UDP-D-apiose/UDP-D-xylose synthase 1 (AXS1), Arabidopsis thaliana

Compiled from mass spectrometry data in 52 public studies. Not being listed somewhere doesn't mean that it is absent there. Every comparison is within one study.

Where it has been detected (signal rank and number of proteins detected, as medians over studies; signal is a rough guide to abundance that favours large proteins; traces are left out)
- cell suspension culture  #280 of 4800 (1 study)
- whole plant  #830 of 4600 (5 studies, 260 to 1700)
- seedling (Arabidopsis thaliana with Actinacidiphila cocklensis)  #690 of 2400 (1 study)
- seedling (Arabidopsis thaliana with Actinacidiphila bryophytorum)  #730 of 2400 (1 study)
- seed  #1500 of 7800 (1 study)
- seedling  #1200 of 4200 (12 studies, middle half 450 to 1900)
- mature pollen  #1200 of 3700 (1 study)
- cultured cells  #1200 of 3500 (3 studies, 270 to 3200)
- leaf  #1200 of 2800 (9 studies, middle half 1000 to 1600)
- rosette  #1600 of 3800 (3 studies, 1200 to 2300)
- leaf epidermis (Arabidopsis thaliana with Fusarium graminearum)  #1800 of 3600 (1 study)
- shoot  #2100 of 4100 (4 studies, 450 to 3400)
- leaf epidermis  #2000 of 3700 (1 study)
- root  #2500 of 5700 (6 studies, 360 to 4500)

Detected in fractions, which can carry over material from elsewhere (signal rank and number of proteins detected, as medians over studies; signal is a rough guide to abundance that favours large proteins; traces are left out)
- cotyledon, soluble fraction  #140 of 1800 (1 study)
- leaf, ammonium sulfate fraction  #130 of 1300 (1 study)
- hypocotyl, cytosol  #230 of 2900 (1 study)
- hypocotyl, membranes  #270 of 910 (1 study)
- leaf apoplast, apoplastic fluid (Arabidopsis thaliana with Albugo laibachii)  #440 of 2000 (1 study)
- leaf apoplast, apoplastic fluid  #440 of 1800 (1 study)
- leaf apoplast, apoplastic fluid (Arabidopsis thaliana with Albugo candida)  #590 of 2000 (1 study)
- leaf, membranes  #740 of 2600 (1 study)

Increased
- dry seeds of Arabidopsis thaliana; YFP-AFP2 overexpression vs dwa1 dwa2 double mutant, both in dwa1 dwa2 background: quantified only in YFP-AFP2 dwa1 dwa2 (n=3)
- chromatin-enriched fraction of 5-day-old etiolated Arabidopsis thaliana Col-0 seedling shoots; low phosphate with jasmonic acid vs control medium: quantified only in WT low Pi+JA (n=3)
- seeds of Arabidopsis thaliana accession Col-0; imbibed (48 h) vs after-ripened seeds, monosomal fraction: 3.4x (n=3)
- seedlings of Arabidopsis thaliana Col-0; 150 mM NaCl for 2 days vs untreated, in Col-0: quantified only in Col-0 salt (n=3)
- 6-day-old Arabidopsis thaliana gun1-102 mutant seedlings; lincomycin vs untreated, in gun1-102 mutant: 1.5x (n=3)
- Arabidopsis thaliana Col-0 plants; nitrogen starvation vs control with nitrogen: 1.5x (n=4)

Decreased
- leaves of hydroponically grown Arabidopsis thaliana plants carrying dexamethasone-inducible HvCKX2 (DEX:CKX); cold (5 °C, 7 days) in the dark vs 20 °C at standard light, both with dexamethasone: 2x
- seeds of Arabidopsis thaliana accession Cvi-0 vs seeds of Arabidopsis thaliana accession Col-0; Cvi-0 vs Col-0, imbibed seeds, monosomal fraction: 2.6x (n=3)
- seeds of Arabidopsis thaliana accession Cvi-0 vs seeds of Arabidopsis thaliana accession Col-0; Cvi-0 vs Col-0, imbibed seeds, polysomal fraction: 3.5x (n=3)
- Arabidopsis thaliana plants; carbon starvation vs control with carbon, in atg7 knockout: 1.5x (n=4)

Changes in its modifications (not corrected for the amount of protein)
- K385 ubiquitination (K-ε-GG) (Q9ZUY6): 10-day-old Arabidopsis thaliana seedlings; dexamethasone (10 µM, 6 h, VND7 induction) vs mock, in VND7-VP16-GR line: 2.3x higher (n=4)
- K78 ubiquitination (K-ε-GG) (Q9ZUY6): 10-day-old Arabidopsis thaliana seedlings; dexamethasone (10 µM, 6 h, VND7 induction) vs mock, in VND7-VP16-GR line: 2x higher (n=4)